Title: Trypanosoma cruzi TCDM_01279 Dynein heavy chain

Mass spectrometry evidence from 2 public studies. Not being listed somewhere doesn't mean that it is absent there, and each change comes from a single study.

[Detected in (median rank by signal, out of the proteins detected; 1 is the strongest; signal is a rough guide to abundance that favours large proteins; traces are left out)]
• cultured cells (Trypanosoma cruzi with Rattus norvegicus); rank 570 of 3100 (1 study)
• cultured cells; rank 690 of 3400 (2 studies, 580 to 810)

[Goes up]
• metacyclic trypomastigotes vs epimastigotes — Trypanosoma cruzi Sylvio X10 metacyclic trypomastigotes purified from culture vs Trypanosoma cruzi Sylvio X10 epimastigotes from axenic culture — 2.6× (n=4)
• cell-derived trypomastigotes vs epimastigotes — Trypanosoma cruzi Sylvio X10 cell culture-derived trypomastigotes from infected H9-C2 cardiomyocyte cultures vs Trypanosoma cruzi Sylvio X10 epimastigotes from axenic culture — 2× (n=4)